# Nmnat2, Nicotinamide/nicotinic acid mononucleotide adenylyltransferase 2 in Mus musculus

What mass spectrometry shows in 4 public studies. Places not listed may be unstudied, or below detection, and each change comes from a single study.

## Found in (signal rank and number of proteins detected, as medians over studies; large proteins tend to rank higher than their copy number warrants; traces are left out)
embryonic fibroblasts  rank 5700 of 8800 (1 study)
cerebral cortex  rank 5700 of 8600 (1 study)

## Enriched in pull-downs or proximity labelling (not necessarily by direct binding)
anti-HA lysosome immunoprecipitates from mouse Neuro-2a neuroblastoma cells; TMEM192-3xHA anti-HA LysoIP vs untagged background, cells expressing human APOE3: 11-fold (n=3)
anti-HA lysosome immunoprecipitates from mouse Neuro-2a neuroblastoma cells; TMEM192-3xHA anti-HA LysoIP vs untagged background, cells expressing human APOE4: 8.4-fold (n=3)

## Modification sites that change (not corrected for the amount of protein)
Y287 phosphotyrosine (Q8BNJ3): mouse NMuMG mammary epithelial cells stably expressing the indicated construct; Fgfr2 lacking exon 18 vs full-length Fgfr2: 2.3-fold higher (n=3)